## Cytochrome b6-f complex subunit 4 (petD), Chlamydomonas reinhardtii [P23230]

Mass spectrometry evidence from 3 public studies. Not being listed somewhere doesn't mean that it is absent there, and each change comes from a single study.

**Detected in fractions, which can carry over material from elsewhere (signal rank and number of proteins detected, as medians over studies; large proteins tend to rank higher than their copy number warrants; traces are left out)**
* thylakoids, BN-PAGE gel region: #3 of 820 (1 study)
* chloroplasts, thylakoid membranes: #53 of 380 (1 study)
* cultured cells, thylakoids: #180 of 2200 (1 study)